SPBC15C4.05 – Uncharacterized helicase C15C4.05 in Schizosaccharomyces pombe

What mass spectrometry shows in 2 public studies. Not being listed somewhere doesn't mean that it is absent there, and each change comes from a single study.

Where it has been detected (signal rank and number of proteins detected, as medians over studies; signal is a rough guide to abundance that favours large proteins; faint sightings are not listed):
  cultured cells [rank 1800 of 3600 (1 study)]

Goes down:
  Schizosaccharomyces pombe whole-cell lysates | phosphate-free medium for 8 h vs before starvation | 1.5x
  Schizosaccharomyces pombe whole-cell lysates | phosphate-free medium for 12 h vs before starvation | 1.5x
  Schizosaccharomyces pombe whole-cell lysates | phosphate-free medium for 24 h vs before starvation | 1.7x